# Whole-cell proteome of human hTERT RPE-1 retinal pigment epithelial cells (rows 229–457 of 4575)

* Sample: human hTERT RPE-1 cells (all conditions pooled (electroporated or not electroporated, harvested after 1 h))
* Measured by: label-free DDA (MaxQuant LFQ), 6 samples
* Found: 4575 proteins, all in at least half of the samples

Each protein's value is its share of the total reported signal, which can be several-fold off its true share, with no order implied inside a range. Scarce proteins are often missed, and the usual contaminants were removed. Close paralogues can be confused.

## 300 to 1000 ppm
* AARS1 (Alanine--tRNA ligase, cytoplasmic) [P49588]
* ABCE1 (ATP-binding cassette sub-family E member 1) [P61221]
* ACAT1 (Acetyl-CoA acetyltransferase, mitochondrial) [P24752]
* ACO2 (Aconitate hydratase, mitochondrial) [Q99798]
* ACTR1A (Alpha-centractin) [P61163]
* ADK (Adenosine kinase) [P55263]
* AHCY (Adenosylhomocysteinase) [P23526]
* AK2 (Adenylate kinase 2, mitochondrial) [P54819]
* AKAP12 (A-kinase anchor protein 12) [Q02952]
* ALCAM (CD166 antigen) [Q13740]
* ANP32A (Acidic leucine-rich nuclear phosphoprotein 32 family member A) [P39687]
* AP1B1 (AP-1 complex subunit beta-1) [Q10567]
* AP2B1 (AP-2 complex subunit beta) [P63010]
* ARHGDIA (Rho GDP-dissociation inhibitor 1) [P52565]
* ARL3 (ADP-ribosylation factor-like protein 3) [P36405]
* ARPC3 (Actin-related protein 2/3 complex subunit 3) [O15145]
* ATP5F1D (ATP synthase F(1) complex subunit delta, mitochondrial) [P30049]
* BCCIP (BRCA2 and CDKN1A-interacting protein) [Q9P287]
* BTF3 (Transcription factor BTF3) [P20290]
* BZW1 (eIF5-mimic protein 2) [Q7L1Q6]
* C1QBP (Complement component 1 Q subcomponent-binding protein, mitochondrial) [Q07021]
* CALU (Calumenin) [O43852]
* CAND1 (Cullin-associated NEDD8-dissociated protein 1) [Q86VP6]
* CAPN2 (Calpain-2 catalytic subunit) [P17655]
* CAV1 (Caveolin-1) [Q03135]
* CBR1 (Carbonyl reductase [NADPH] 1) [P16152]
* CCT8 (T-complex protein 1 subunit theta) [P50990]
* CD59 (CD59 glycoprotein) [P13987]
* CHMP4B (Charged multivesicular body protein 4b) [Q9H444]
* CMPK1 (UMP-CMP kinase) [P30085]
* CNDP2 (Cytosolic non-specific dipeptidase) [Q96KP4]
* CNN3 (Calponin-3) [Q15417]
* COPE (Coatomer subunit epsilon) [O14579]
* COPG1 (Coatomer subunit gamma-1) [Q9Y678]
* COPS7B (COP9 signalosome complex subunit 7b) [Q9H9Q2]
* CORO1C (Coronin-1C) [Q9ULV4]
* COX5A (Cytochrome c oxidase subunit 5A, mitochondrial) [P20674]
* CPNE3 (Copine-3) [O75131]
* CTNNA1 (Catenin alpha-1) [P35221]
* CUTA (Protein CutA) [O60888]
* CYB5R3 (NADH-cytochrome b5 reductase 3) [P00387]
* DDX1 (ATP-dependent RNA helicase DDX1) [Q92499]
* DDX21 (Nucleolar RNA helicase 2) [Q9NR30]
* DDX39B (Spliceosome RNA helicase DDX39B) [Q13838]
* DDX5 (Probable ATP-dependent RNA helicase DDX5) [P17844]
* DNAJA1 (DnaJ homolog subfamily A member 1) [P31689]
* DPY30 (Protein dpy-30 homolog) [Q9C005]
* ECI2 (Enoyl-CoA delta isomerase 2) [O75521]
* EHD1 (EH domain-containing protein 1) [Q9H4M9]
* EIF1/EIF1B (Eukaryotic translation initiation factor 1) [P41567]
* EIF1AX/EIF1AY (Eukaryotic translation initiation factor 1A, X-chromosomal) [P47813]
* EIF2S3/EIF2S3B (Eukaryotic translation initiation factor 2 subunit 3) [P41091]
* EIF3A (Eukaryotic translation initiation factor 3 subunit A) [Q14152]
* EIF3F (Eukaryotic translation initiation factor 3 subunit F) [O00303]
* EIF3M (Eukaryotic translation initiation factor 3 subunit M) [Q7L2H7]
* EIF4A3 (Eukaryotic initiation factor 4A-III) [P38919]
* EIF5 (Eukaryotic translation initiation factor 5) [P55010]
* EIF6 (Eukaryotic translation initiation factor 6) [P56537]
* ERH (Enhancer of rudimentary homolog) [P84090]
* ESD (S-formylglutathione hydrolase) [P10768]
* ESYT1 (Extended synaptotagmin-1) [Q9BSJ8]
* ETFA (Electron transfer flavoprotein subunit alpha, mitochondrial) [P13804]
* FABP5 (Fatty acid-binding protein 5) [Q01469]
* FEN1 (Flap endonuclease 1) [P39748]
* FKBP10 (Peptidyl-prolyl cis-trans isomerase FKBP10) [Q96AY3]
* FN1 (Fibronectin) [P02751]
* FSCN1 (Fascin) [Q16658]
* G6PD (Glucose-6-phosphate 1-dehydrogenase) [P11413]
* GARS1 (Glycine--tRNA ligase) [P41250]
* GART (Trifunctional purine biosynthetic protein adenosine-3) [P22102]
* GCN1 (Stalled ribosome sensor GCN1) [Q92616]
* GLRX3 (Glutaredoxin-3) [O76003]
* GMPS (GMP synthase [glutamine-hydrolyzing]) [P49915]
* GOT1 (Aspartate aminotransferase, cytoplasmic) [P17174]
* GPI (Glucose-6-phosphate isomerase) [P06744]
* GSPT1 (Eukaryotic peptide chain release factor GTP-binding subunit ERF3A) [P15170]
* GSTM1 (Glutathione S-transferase Mu 1) [P09488]
* GSTO1 (Glutathione S-transferase omega-1) [P78417]
* GSTP1 (Glutathione S-transferase P) [P09211]
* GTF2H2C/GTF2H2 (General transcription factor IIH subunit 2-like protein) [Q6P1K8]
* H2AZ2/H2AZ1 (Histone H2A.V) [Q71UI9]
* HADH (Hydroxyacyl-coenzyme A dehydrogenase, mitochondrial) [Q16836]
* HADHA (Trifunctional enzyme subunit alpha, mitochondrial) [P40939]
* HDLBP (Vigilin) [Q00341]
* HMGB2 (High mobility group protein B2) [P26583]
* HNRNPAB (Heterogeneous nuclear ribonucleoprotein A/B) [Q99729]
* HNRNPD (Heterogeneous nuclear ribonucleoprotein D0) [Q14103]
* HNRNPDL (Heterogeneous nuclear ribonucleoprotein D-like) [O14979]
* HNRNPM (Heterogeneous nuclear ribonucleoprotein M) [P52272]
* HNRNPUL2 (Heterogeneous nuclear ribonucleoprotein U-like protein 2) [Q1KMD3]
* HSPA1B/HSPA1A (Heat shock 70 kDa protein 1B) [P0DMV9]
* HSPA4 (Heat shock 70 kDa protein 4) [P34932]
* HSPA9 (Stress-70 protein, mitochondrial) [P38646]
* HSPE1 (10 kDa heat shock protein, mitochondrial) [P61604]
* HSPH1 (Heat shock protein 105 kDa) [Q92598]
* HUWE1 (E3 ubiquitin-protein ligase HUWE1) [Q7Z6Z7]
* HYOU1 (Hypoxia up-regulated protein 1) [Q9Y4L1]
* ILF3 (Interleukin enhancer-binding factor 3) [Q12906]
* IPO7 (Importin-7) [O95373]
* IQGAP1 (Ras GTPase-activating-like protein IQGAP1) [P46940]
* ITGA3 (Integrin alpha-3) [P26006]
* KPNA2 (Importin subunit alpha-1) [P52292]
* KPNA4 (Importin subunit alpha-3) [O00629]
* LMNB1 (Lamin-B1) [P20700]
* LMO7 (LIM domain only protein 7) [Q8WWI1]
* LRRC59 (Leucine-rich repeat-containing protein 59) [Q96AG4]
* MACROH2A1 (Core histone macro-H2A.1) [O75367]
* MAP1B (Microtubule-associated protein 1B) [P46821]
* MCFD2 (Multiple coagulation factor deficiency protein 2) [Q8NI22]
* MOB4 (MOB-like protein phocein) [Q9Y3A3]
* MT1E (Metallothionein-1E) [P04732]
* MTAP (S-methyl-5'-thioadenosine phosphorylase) [Q13126]
* MYOF (Myoferlin) [Q9NZM1]
* NACA (Nascent polypeptide-associated complex subunit alpha) [Q13765]
* NANS (N-acetylneuraminate-9-phosphate synthase) [Q9NR45]
* NAP1L4 (Nucleosome assembly protein 1-like 4) [Q99733]
* NASP (Nuclear autoantigenic sperm protein) [P49321]
* NONO (Non-POU domain-containing octamer-binding protein) [Q15233]
* NPEPPS (Puromycin-sensitive aminopeptidase) [P55786]
* PA2G4 (Proliferation-associated protein 2G4) [Q9UQ80]
* PAFAH1B2 (Platelet-activating factor acetylhydrolase IB subunit alpha2) [P68402]
* PAICS (Bifunctional phosphoribosylaminoimidazole carboxylase/phosphoribosylaminoimidazole succinocarboxamide synthetase) [P22234]
* PCBP1 (Poly(rC)-binding protein 1) [Q15365]
* PCNA (Proliferating cell nuclear antigen) [P12004]
* PDIA4 (Protein disulfide-isomerase A4) [P13667]
* PEBP1 (Phosphatidylethanolamine-binding protein 1) [P30086]
* PFKM (ATP-dependent 6-phosphofructokinase, muscle type) [P08237]
* PLEC (Plectin) [Q15149]
* PLIN3 (Perilipin-3) [O60664]
* PNP (Purine nucleoside phosphorylase) [P00491]
* PPIB (Peptidyl-prolyl cis-trans isomerase B) [P23284]
* PPP1CC (Serine/threonine-protein phosphatase PP1-gamma catalytic subunit) [P36873]
* PRDX5 (Peroxiredoxin-5, mitochondrial) [P30044]
* PRKDC (DNA-dependent protein kinase catalytic subunit) [P78527]
* PRXL2A (Peroxiredoxin-like 2A) [Q9BRX8]
* PSMA2 (Proteasome subunit alpha type-2) [P25787]
* PSMC1 (26S proteasome regulatory subunit 4) [P62191]
* PSMC3 (26S proteasome regulatory subunit 6A) [P17980]
* PSMC4 (26S proteasome regulatory subunit 6B) [P43686]
* PSMC6 (26S proteasome regulatory subunit 10B) [P62333]
* PSMD11 (26S proteasome non-ATPase regulatory subunit 11) [O00231]
* PSMD12 (26S proteasome non-ATPase regulatory subunit 12) [O00232]
* PSMD13 (26S proteasome non-ATPase regulatory subunit 13) [Q9UNM6]
* PSMD2 (26S proteasome non-ATPase regulatory subunit 2) [Q13200]
* PSMD8 (26S proteasome non-ATPase regulatory subunit 8) [P48556]
* PSME1 (Proteasome activator complex subunit 1) [Q06323]
* PSME2 (Proteasome activator complex subunit 2) [Q9UL46]
* PTGES3 (Prostaglandin E synthase 3) [Q15185]
* PYGB (Glycogen phosphorylase, brain form) [P11216]
* RANGAP1 (Ran GTPase-activating protein 1) [P46060]
* RARS1 (Arginine--tRNA ligase, cytoplasmic) [P54136]
* RBBP7 (Histone-binding protein RBBP7) [Q16576]
* RBM3 (RNA-binding protein 3) [P98179]
* RNH1 (Ribonuclease inhibitor) [P13489]
* RPL10A (Large ribosomal subunit protein uL1) [P62906]
* RPL11 (Large ribosomal subunit protein uL5) [P62913]
* RPL12 (Large ribosomal subunit protein uL11) [P30050]
* RPL13A (Large ribosomal subunit protein uL13) [P40429]
* RPL14 (Large ribosomal subunit protein eL14) [P50914]
* RPL17 (Large ribosomal subunit protein uL22) [P18621]
* RPL18 (Large ribosomal subunit protein eL18) [Q07020]
* RPL19 (Large ribosomal subunit protein eL19) [P84098]
* RPL22 (Large ribosomal subunit protein eL22) [P35268]
* RPL26 (Large ribosomal subunit protein uL24) [P61254]
* RPL27 (Large ribosomal subunit protein eL27) [P61353]
* RPL27A (Large ribosomal subunit protein uL15) [P46776]
* RPL28 (Large ribosomal subunit protein eL28) [P46779]
* RPL29 (Large ribosomal subunit protein eL29) [P47914]
* RPL4 (Large ribosomal subunit protein uL4) [P36578]
* RPL5 (Large ribosomal subunit protein uL18) [P46777]
* RPL6 (Large ribosomal subunit protein eL6) [Q02878]
* RPL7 (Large ribosomal subunit protein uL30) [P18124]
* RPL7A (Large ribosomal subunit protein eL8) [P62424]
* RPL8 (Large ribosomal subunit protein uL2) [P62917]
* RPN1 (Dolichyl-diphosphooligosaccharide--protein glycosyltransferase subunit 1) [P04843]
* RPN2 (Dolichyl-diphosphooligosaccharide--protein glycosyltransferase subunit 2) [P04844]
* RPS11 (Small ribosomal subunit protein uS17) [P62280]
* RPS14 (Small ribosomal subunit protein uS11) [P62263]
* RPS16 (Small ribosomal subunit protein uS9) [P62249]
* RPS18 (Small ribosomal subunit protein uS13) [P62269]
* RPS19 (Small ribosomal subunit protein eS19) [P39019]
* RPS21 (Small ribosomal subunit protein eS21) [P63220]
* RPS24 (Small ribosomal subunit protein eS24) [P62847]
* RPS25 (Small ribosomal subunit protein eS25) [P62851]
* RPS26/RPS26P11 (Small ribosomal subunit protein eS26) [P62854]
* RPS27 (Small ribosomal subunit protein eS27) [P42677]
* RPS27L (Ribosomal protein eS27-like) [Q71UM5]
* RPS28 (Small ribosomal subunit protein eS28) [P62857]
* RPS3 (Small ribosomal subunit protein uS3) [P23396]
* RPS4X/RPS4Y2 (Small ribosomal subunit protein eS4, X isoform) [P62701]
* RPS6 (Small ribosomal subunit protein eS6) [P62753]
* RPS9 (Small ribosomal subunit protein uS4) [P46781]
* RTRAF (RNA transcription, translation and transport factor protein) [Q9Y224]
* S100A10 (Protein S100-A10) [P60903]
* S100A13 (Protein S100-A13) [Q99584]
* S100A16 (Protein S100-A16) [Q96FQ6]
* SAR1A (Small COPII coat GTPase SAR1A) [Q9NR31]
* SCARB2 (Lysosome membrane protein 2) [Q14108]
* SEC61G (Protein transport protein Sec61 subunit gamma) [P60059]
* SERBP1 (SERPINE1 mRNA-binding protein 1) [Q8NC51]
* SET/SETSIP (Protein SET) [Q01105]
* SLC2A1 (Solute carrier family 2, facilitated glucose transporter member 1) [P11166]
* SMS (Spermine synthase) [P52788]
* SND1 (Staphylococcal nuclease domain-containing protein 1) [Q7KZF4]
* SNRPD1 (Small nuclear ribonucleoprotein Sm D1) [P62314]
* SPTBN1 (Spectrin beta chain, non-erythrocytic 1) [Q01082]
* SPTLC1 (Serine palmitoyltransferase 1) [O15269]
* SRSF1 (Serine/arginine-rich splicing factor 1) [Q07955]
* SRSF3 (Serine/arginine-rich splicing factor 3) [P84103]
* SSBP1 (Single-stranded DNA-binding protein, mitochondrial) [Q04837]
* SSR1 (Translocon-associated protein subunit alpha) [P43307]
* STIP1 (Stress-induced-phosphoprotein 1) [P31948]
* SUMO2 (Small ubiquitin-related modifier 2) [P61956]
* TAF15 (TATA-binding protein-associated factor 2N) [Q92804]
* TJP1 (Tight junction protein 1) [Q07157]
* TOMM34 (Mitochondrial import receptor subunit TOM34) [Q15785]
* TPM2 (Tropomyosin beta chain) [P07951]
* TPT1 (Translationally-controlled tumor protein) [P13693]
* TUBB3 (Tubulin beta-3 chain) [Q13509]
* TUFM (Elongation factor Tu, mitochondrial) [P49411]
* UBE2D2/UBE2D3 (Ubiquitin-conjugating enzyme E2 D2) [P62837]
* UBE2N (Ubiquitin-conjugating enzyme E2 N) [P61088]
* UFM1 (Ubiquitin-fold modifier 1) [P61960]
* UGDH (UDP-glucose 6-dehydrogenase) [O60701]
* VDAC1 (Non-selective voltage-gated ion channel VDAC1) [P21796]
* VDAC2 (Non-selective voltage-gated ion channel VDAC2) [P45880]
* WDR1 (WD repeat-containing protein 1) [O75083]
* XPO1 (Exportin-1) [O14980]
* YBX1 (Y-box-binding protein 1) [P67809]